# Fecal metabolites 24 h after a single low (1%) dose of carbon tetrachloride in mice, positive mode

Mice received olive oil injections three times a week for four weeks, and the last of the twelve injections was replaced by 1% carbon tetrachloride. They were compared with mice that received olive oil throughout. A single CCl4 dose causes acute centrilobular liver necrosis within a day. Feces collected 24 h later were profiled by targeted positive-mode LC-MS.

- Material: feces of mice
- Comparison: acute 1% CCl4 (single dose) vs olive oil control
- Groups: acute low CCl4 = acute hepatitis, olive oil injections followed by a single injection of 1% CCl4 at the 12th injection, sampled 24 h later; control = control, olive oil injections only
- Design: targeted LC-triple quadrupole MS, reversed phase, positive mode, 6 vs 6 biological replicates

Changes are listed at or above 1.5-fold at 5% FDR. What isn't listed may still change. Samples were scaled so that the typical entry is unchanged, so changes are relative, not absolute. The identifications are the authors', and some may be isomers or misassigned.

Of 67 compounds tested, 4 were higher and 1 lower in “acute low CCl4” than in “control”.

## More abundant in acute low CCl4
- Acetylcholine | 2-fold
- 2'-Deoxyadenosine | 1.9-fold
- Thymine | 1.7-fold
- Adenosine | 1.6-fold

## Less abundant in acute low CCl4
- Arginine | 1.7-fold

Three of the compounds that rose, adenosine, 2'-deoxyadenosine and thymine, are nucleosides and nucleobases, which fits increased nucleic acid turnover after acute injury. Acetylcholine was also higher and arginine lower.